## Ribosome-binding protein 1a (rrbp1a) in Danio rerio

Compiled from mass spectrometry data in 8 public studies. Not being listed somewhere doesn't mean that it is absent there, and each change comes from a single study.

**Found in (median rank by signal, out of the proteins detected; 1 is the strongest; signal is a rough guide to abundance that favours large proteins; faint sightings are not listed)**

  liver [no. 350 of 5200 (1 study)]
  embryo [no. 380 of 2700 (2 studies, 78 to 690)]
  larval trunk [no. 630 of 5700 (1 study)]
  atrium [no. 1000 of 5300 (1 study)]
  larva [no. 650 of 1300 (1 study)]
  ventricle [no. 1400 of 5000 (1 study)]
  PAC2 cells [no. 1800 of 6400 (1 study)]
  endothelial cells [no. 1200 of 2000 (1 study)]